## Lipid changes in mouse pancreatic cancer cells treated with alpha-eleostearic acid in RPMI

Mouse pancreatic ductal adenocarcinoma cells (mPDAC1) grown in standard RPMI medium were treated for 24 hours with 50 µM alpha-eleostearic acid, delivered bound to albumin, or with fatty-acid-free albumin alone. Alpha-eleostearic acid is a conjugated octadecatrienoic (18:3) acid from tung oil, a polyunsaturated fatty acid that can drive ferroptosis. In RPMI, arginine is plentiful and SREBP1-driven synthesis of saturated and monounsaturated fatty acids is intact.

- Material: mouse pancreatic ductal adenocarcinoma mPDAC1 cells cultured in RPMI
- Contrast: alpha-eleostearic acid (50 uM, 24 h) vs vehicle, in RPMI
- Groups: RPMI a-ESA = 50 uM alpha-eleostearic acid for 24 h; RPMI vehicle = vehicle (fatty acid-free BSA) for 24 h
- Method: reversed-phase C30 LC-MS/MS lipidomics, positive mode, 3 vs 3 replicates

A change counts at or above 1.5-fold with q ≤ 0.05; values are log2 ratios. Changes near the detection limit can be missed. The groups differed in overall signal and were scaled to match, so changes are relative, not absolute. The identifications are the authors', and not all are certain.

Of 701 compounds compared, 73 were higher and 59 lower in “RPMI a-ESA” than in “RPMI vehicle”.

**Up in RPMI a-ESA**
- PE P-18:3_22:6	+13.6, q=1e-06
- PC 35:3	+13.6, q=7e-05
- DG 16:0_18:3	+11.2, q=1e-06
- PC O-32:3	+10.3, q=8e-05
- PE 40:9	+8.9, q=1e-06
- PE O-40:8	+8.8, q=4e-05
- TG 12:0_18:3_20:0	+7.3, q=3e-05
- PC 34:6	+7.0, q=2e-05
- PE 18:3_16:0	+6.7, q=6e-05
- TG O-16:0_16:0_18:3	+6.1, q=2e-05
- PC 36:7	+6.0, q=9e-06
- HexCer 18:1;O2/22:3	+5.6, q=0.0001
- HexCer 42:4;O2	+5.5, q=0.002
- TG 16:0_18:0_18:3	+5.4, q=1e-06
- PC 32:3	+5.3, q=2e-06
- PC O-18:4/18:2	+5.3, q=3e-05
- PC 38:7	+5.1, q=7e-05
- PE 18:3_20:4	+5.0, q=6e-06
- TG 52:7	+4.9, q=1e-06
- TG 16:0_18:3_20:0	+4.9, q=0.0002
- PC 30:3	+4.5, q=5e-06
- TG 16:1_18:2_18:3	+4.5, q=0.002
- TG 12:0_16:3_20:0	+4.4, q=1e-06
- PC 32:4	+4.1, q=3e-06
- PC O-38:7	+4.0, q=3e-06
- PC O-18:4/20:3	+4.0, q=2e-06
- TG 14:0_16:0_22:6	+3.9, q=0.01
- PC O-40:8	+3.9, q=1e-06
- PE P-16:1/22:5	+3.7, q=3e-05
- PE P-18:3/20:4	+3.6, q=8e-06
- PC P-13:1_22:6	+3.6, q=8e-06
- TG O-18:1_16:0_16:3	+3.6, q=1e-06
- PC 16:3_16:0	+3.5, q=1e-06
- PE O-34:4	+3.4, q=3e-05
- TG 18:1_20:2_22:5	+3.3, q=0.02
- PC 34:5	+3.3, q=6e-05
- PC P-18:4_18:1	+3.2, q=0.002
- PC 33:5	+3.2, q=0.0007
- TG O-16:0_16:0_20:4	+3.0, q=1e-06
- TG 16:1_18:0_18:3	+2.8, q=3e-06
- TG 22:6_34:4	+2.7, q=0.0001
- TG 14:1_18:1_22:6	+2.5, q=7e-05
- TG 18:0_20:0_20:4	+2.4, q=0.005
- PC O-34:4	+2.4, q=2e-05
- PE 18:3_18:2	+2.4, q=0.0004
- PE P-14:0/22:5	+2.4, q=0.0007
- PE 34:4	+2.2, q=0.0004
- TG 18:1_18:3_20:4	+2.1, q=0.0001
- PE 40:8	+2.0, q=4e-05
- PC 37:8	+2.0, q=7e-05
- PC 37:3	+1.8, q=0.02
- DG 16:0_20:3	+1.8, q=9e-05
- TG 18:0_18:1_18:3	+1.8, q=0.0003
- CAR 14:0	+1.8, q=0.009
- PC O-34:2	+1.8, q=0.0007
- TG 18:2_22:6_22:6	+1.7, q=0.004
- PE 38:4	+1.7, q=0.01
- TG 16:1_16:1_18:3	+1.7, q=0.0003
- PC 34:4	+1.6, q=6e-05
- HexCer 42:3;O2	+1.6, q=0.001
- PA O-16:2_20:3	+1.6, q=0.04
- TG 14:0_16:1_22:6	+1.5, q=0.01
- TG 18:0_18:0_20:4	+1.4, q=0.0009
- DG 18:0_18:2	+1.4, q=0.002
- TG 18:1_18:4_20:4	+1.3, q=0.003
- DG 16:0_20:4	+1.2, q=0.005
- TG O-16:0_18:0_20:4	+1.2, q=0.007
- TG 18:1_18:3_22:5	+1.2, q=0.001
- PC 35:4	+1.2, q=0.002
- SM 42:4;O2	+1.1, q=0.006

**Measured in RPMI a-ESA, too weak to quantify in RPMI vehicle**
- Cer 18:1;O2/22:3	3/3 replicates
- PC 33:6	3/3 replicates
- PE O-16:1_18:3	3/3 replicates

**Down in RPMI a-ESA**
- DG O-17:1_20:1	-3.0, q=0.03
- DG O-17:1_22:1	-2.6, q=0.03
- CE 26:5	-2.1, q=0.02
- TG 16:0_18:1_25:1	-1.8, q=0.02
- PC 20:4_18:0	-1.8, q=0.009
- TG 18:2_20:2_24:0	-1.8, q=0.04
- PC O-22:6/18:0	-1.7, q=0.01
- TG 18:1_22:5_24:1	-1.7, q=0.04
- PC 18:2_16:0	-1.5, q=0.0001
- TG 16:1_20:0_24:0	-1.4, q=0.01
- PE P-20:1_22:5	-1.2, q=0.02
- PE 36:6	-1.2, q=0.01
- PC 44:1	-1.2, q=0.01
- PC O-36:4	-1.2, q=0.005
- PC O-38:4	-1.1, q=0.0007
- SM 34:1;O2	-1.1, q=0.03
- PE O-38:4	-1.1, q=0.002
- PS 36:1	-1.1, q=0.05
- SM 37:1;O2	-1.1, q=0.04
- CE 24:6	-1.0, q=0.03
- SM 36:1;O2	-1.0, q=0.03
- SM 36:0;O2	-0.9, q=0.04
- PE 37:4	-0.9, q=0.006
- PG 16:0_18:1	-0.9, q=0.03
- PC 40:0	-0.9, q=0.009
- PC O-40:5	-0.9, q=0.007
- PC 16:0_15:1	-0.9, q=0.003
- PC 44:2	-0.9, q=0.03
- PC O-38:5	-0.9, q=0.05
- PE P-16:0_22:4	-0.8, q=0.03
- SM 34:0;O2	-0.8, q=0.03
- PE O-38:5	-0.8, q=0.03
- PC 36:6	-0.8, q=0.02
- PC 33:3	-0.8, q=0.03
- PE 42:1	-0.7, q=0.03
- PC 44:9	-0.7, q=0.01
- PE 32:1	-0.7, q=0.02
- PC O-32:0	-0.7, q=0.04
- PC 42:1	-0.7, q=0.02
- PE 20:4_16:1	-0.7, q=0.005
- PC 42:4	-0.7, q=0.03
- PE 38:7	-0.7, q=0.02
- PE P-18:0_23:1	-0.7, q=0.04
- PE 38:8	-0.7, q=0.05
- SM 42:2;O2	-0.7, q=0.03
- PE 18:0_20:4	-0.7, q=0.01
- PC O-40:7	-0.7, q=0.03
- PC 42:5	-0.7, q=0.04
- SM 33:1;O2	-0.7, q=0.03
- CE 22:4	-0.7, q=0.03
- PE O-40:5	-0.7, q=0.006
- HexCer 18:2;O2/16:0	-0.6, q=0.04
- PE 32:2	-0.6, q=0.02
- PE 35:2	-0.6, q=0.03
- PC 16:1_18:1	-0.6, q=0.03
- PC 29:2	-0.6, q=0.02
- PC 42:7	-0.6, q=0.02
- PE P-18:1_22:4	-0.6, q=0.04
- SM 34:2;O2	-0.6, q=0.01

The largest increases are in glycerophospholipids, diacylglycerols and triglycerides carrying an 18:3 chain, such as PE 18:3_16:0, DG 16:0_18:3 and TG 16:0_18:0_18:3, which reflects uptake and esterification of the supplied fatty acid. The annotations do not distinguish eleostearate from other 18:3 isomers. Most decreases are modest (roughly 1.5- to 3.5-fold), apart from two ether-linked diacylglycerols and one cholesteryl ester.